# IVD (Uncharacterized protein), Cavia porcellus [H0W673]

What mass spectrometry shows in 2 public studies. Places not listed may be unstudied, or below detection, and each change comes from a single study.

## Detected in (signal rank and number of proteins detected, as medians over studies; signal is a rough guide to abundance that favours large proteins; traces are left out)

- choroid  #850 of 6700 (1 study)
- sclera  #1100 of 6100 (1 study)
- cochlea  #610 of 1300 (1 study)
- retina  #1500 of 6600 (1 study)